## Uridine nucleosidase (URH1), Saccharomyces cerevisiae

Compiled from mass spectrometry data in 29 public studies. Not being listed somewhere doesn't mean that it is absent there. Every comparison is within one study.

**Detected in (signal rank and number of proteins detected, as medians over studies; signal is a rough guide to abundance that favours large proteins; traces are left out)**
  cultured cells: #2200 of 3700 (27 studies, middle half 1900 to 2500)

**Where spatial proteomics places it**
  cytosol: yeast cells

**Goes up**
  wild-type Saccharomyces cerevisiae cells grown in SCD medium | tunicamycin (4 h) vs untreated | 4.9-fold (n=4)
  wild-type Saccharomyces cerevisiae cells grown in SCD medium | tunicamycin (2 h) vs untreated | 1.6-fold (n=4)
  wild-type Saccharomyces cerevisiae cells grown in SCD medium | tunicamycin (4 h) vs untreated, in rpn4 deletion cells | 2.9-fold (n=4)
  Saccharomyces cerevisiae cells | 37 °C for 60 min vs 25 °C, Hsf1-depleted Msn2/4-deleted cells | 3.5-fold (n=3)
  Saccharomyces cerevisiae cells | Hsf1 depletion with Msn2/Msn4 deletion vs wild type, at 37 °C for 60 min | 4.1-fold (n=2)
  clarified lysate of Saccharomyces cerevisiae BY4742 cells from log-phase culture | desiccated and rehydrated soluble fraction vs total lysate | 2.1-fold (n=3)
  whole-cell homogenate of Saccharomyces cerevisiae (strain SSY122) cells grown in SCD medium | 8 mM DTT (2 h) vs untreated | 5-fold (n=3)
  whole-cell homogenate of Saccharomyces cerevisiae (strain SSY122) cells grown in SCD medium | 2 ug/ml tunicamycin (3 h) vs untreated | 6-fold (n=3)

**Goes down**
  Saccharomyces cerevisiae cells | PAN3 deletion vs wild type | 1.9-fold (n=4)
  Saccharomyces cerevisiae cells | ethanol vs glucose as carbon source, wild type | 1.6-fold (n=4)
  whole cells of Saccharomyces cerevisiae strain BY4741 | oleate vs glucose as carbon source | 1.8-fold (n=4)

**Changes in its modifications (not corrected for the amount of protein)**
  T210 and/or Y211 and/or Y218 phosphorylation (Q04179): Saccharomyces cerevisiae cells grown in synthetic dextrose complete medium | rapamycin for 1 h vs untreated, in npr1 deletion cells | 6.3-fold lower (n=3)